isdB (Iron-regulated surface determinant protein B), Staphylococcus aureus [Q2FHV2]

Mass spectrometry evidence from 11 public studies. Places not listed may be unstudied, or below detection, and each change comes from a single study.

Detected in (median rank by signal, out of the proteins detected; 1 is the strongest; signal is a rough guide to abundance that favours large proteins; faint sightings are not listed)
cultured cells; no. 560 of 1500 (4 studies, 480 to 620)

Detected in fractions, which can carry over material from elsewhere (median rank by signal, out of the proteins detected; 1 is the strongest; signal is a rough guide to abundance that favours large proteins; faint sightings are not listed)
cultured cells, cell surface; no. 35 of 560 (1 study)
cultured cells, culture medium; no. 350 of 1400 (1 study)

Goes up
pooled human serum (2 h) vs RPMI 1640 medium (2 h), in Staphylococcus aureus strain BPH2760 cultured cells: 12x (n=6)
pooled human serum (2 h) vs RPMI 1640 medium (2 h), in Staphylococcus aureus strain BPH2819 cultured cells: 4.4x (n=6)
500 µM 2,2-dipyridyl (6 h) vs untreated, in Staphylococcus aureus USA300 LAC wild-type cells grown in TSB: 22000x (n=3)
6 µM L15 (5 h) vs DMSO, in Staphylococcus aureus USA300 Lac (JE2) cells: 1.7x (n=4)
growth on bovine serum vs growth on BHI, in Staphylococcus aureus JE2 (MRSA) cultures grown on agar: 490x (n=5)
TiO2 nanotube surface vs plain 3D-printed titanium surface, in Staphylococcus aureus NCTC 8325 bacteria adhered to 3D-printed Ti-6Al-4V ELI surfaces for 8 h: 2.5x (n=3)

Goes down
A549 cell infection environment vs TSB medium, in ciprofloxacin-sensitive Staphylococcus aureus (strain NCTC 8325 background): 1.9x (n=3)
ciprofloxacin-resistant vs ciprofloxacin-sensitive strain, both in TSB medium, in ciprofloxacin-resistant Staphylococcus aureus (strain NCTC 8325 background) vs ciprofloxacin-sensitive Staphylococcus aureus (strain NCTC 8325 background): 2.9x (n=3)
SS1045B (0.5 uM, 18 h) vs DMSO vehicle, in culture supernatant (secretome) of methicillin-resistant Staphylococcus aureus MRSA-1369 grown in chemically defined medium: 1.4x (n=3)
growth in milk vs growth on bovine serum, in Staphylococcus aureus JE2 (MRSA) cultures grown on agar: 300x (n=5)